CL 80:8

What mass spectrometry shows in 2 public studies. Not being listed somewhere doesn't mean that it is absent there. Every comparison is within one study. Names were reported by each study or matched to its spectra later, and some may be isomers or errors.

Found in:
- kidney (Mus musculus) | 1 study

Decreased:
- left supraspinatus muscle of rats; 30 days after rotator cuff tear vs before tear: 3.6× (n=5)
- left supraspinatus muscle of rats; 60 days after rotator cuff tear vs before tear: 2.3× (n=5)